RRP46 (Exosome complex exonuclease RRP46 homolog), Arabidopsis thaliana

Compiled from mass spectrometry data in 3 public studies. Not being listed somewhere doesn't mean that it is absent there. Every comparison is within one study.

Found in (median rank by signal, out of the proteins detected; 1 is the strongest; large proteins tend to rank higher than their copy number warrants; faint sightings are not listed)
  seedling [no. 4000 of 6100 (1 study)]
  whole plant [no. 6600 of 10000 (1 study)]

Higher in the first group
  carbon starvation vs control with carbon [Arabidopsis thaliana Col-0 plants]: 1.6x (n=4)
  carbon starvation vs control with carbon, in atg5 knockout [Arabidopsis thaliana plants]: 1.8x (n=4)

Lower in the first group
  nitrogen starvation vs control with nitrogen, in atg7 knockout [Arabidopsis thaliana plants]: 1.6x (n=4)
  nitrogen starvation vs control with nitrogen, in atg8 nine-gene mutant [Arabidopsis thaliana plants]: 2.1x (n=4)